SPBC2A9.02 Uncharacterized protein C2A9.02, Schizosaccharomyces pombe [Q9Y7K4]

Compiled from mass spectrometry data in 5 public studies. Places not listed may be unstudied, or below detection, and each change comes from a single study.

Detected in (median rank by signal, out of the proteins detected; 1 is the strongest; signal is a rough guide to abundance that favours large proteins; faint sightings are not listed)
  cultured cells: rank 2000 of 3000 (2 studies, 1500 to 2400)

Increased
  phosphate-free medium for 4 h vs before starvation — Schizosaccharomyces pombe whole-cell lysates — 1.6-fold
  phosphate-free medium for 8 h vs before starvation — Schizosaccharomyces pombe whole-cell lysates — 1.7-fold
  phosphate-free medium for 12 h vs before starvation — Schizosaccharomyces pombe whole-cell lysates — 1.7-fold
  phosphate-free medium for 24 h vs before starvation — Schizosaccharomyces pombe whole-cell lysates — 1.3-fold
  phosphate starvation for 12 h vs phosphate-replete medium — culture medium of Schizosaccharomyces pombe cells grown in defined synthetic medium for 12 h — 2.1-fold (n=3)

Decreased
  thiamine (6 h, slp1 repression) vs 0 h — fission yeast p41-nmt1:slp1 cells grown in EMM — 1.9-fold (n=4)